## PUR2 (Phosphoribosylamine--glycine ligase, chloroplastic), Arabidopsis thaliana [P52420]

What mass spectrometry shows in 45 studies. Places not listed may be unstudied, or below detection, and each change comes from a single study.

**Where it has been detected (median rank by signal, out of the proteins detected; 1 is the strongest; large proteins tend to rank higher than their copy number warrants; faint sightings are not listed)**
cell suspension culture: rank 1500 of 4800 (1 study)
seedling: rank 1500 of 4300 (17 studies, middle half 1300 to 1900)
whole plant: rank 1500 of 4600 (5 studies, 1100 to 1900)
leaf epidermis: rank 1400 of 3700 (1 study)
leaf: rank 1400 of 3100 (7 studies, 940 to 2800)
seed: rank 2400 of 7800 (1 study)
shoot: rank 1800 of 4400 (5 studies, 990 to 3200)
rosette: rank 1700 of 3800 (3 studies, 1000 to 2300)
cultured cells: rank 1800 of 3500 (3 studies, 1700 to 1900)
seedling (Arabidopsis thaliana with Actinacidiphila cocklensis): rank 1500 of 2400 (1 study)
mature pollen: rank 2000 of 3700 (1 study)
seedling (Arabidopsis thaliana with Actinacidiphila bryophytorum): rank 1600 of 2400 (1 study)
leaf epidermis (Arabidopsis thaliana with Fusarium graminearum): rank 2200 of 3600 (1 study)
root: rank 3700 of 6600 (5 studies, 1500 to 4500)

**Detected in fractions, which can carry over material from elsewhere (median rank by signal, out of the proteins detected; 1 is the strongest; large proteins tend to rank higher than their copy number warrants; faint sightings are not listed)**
cell suspension culture, soluble fraction: rank 1200 of 6000 (1 study)

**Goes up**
simultaneous copper and iron deficiency vs control [rosette leaves of hydroponically grown Arabidopsis thaliana Col-0 plants]: 1.6-fold (n=4)
72 h white light vs 0 h (etiolated) [whole seedlings of Arabidopsis thaliana Col-0 grown 3 days in the dark]: 2-fold (n=3)
96 h white light vs 0 h (etiolated) [whole seedlings of Arabidopsis thaliana Col-0 grown 3 days in the dark]: 2-fold (n=3)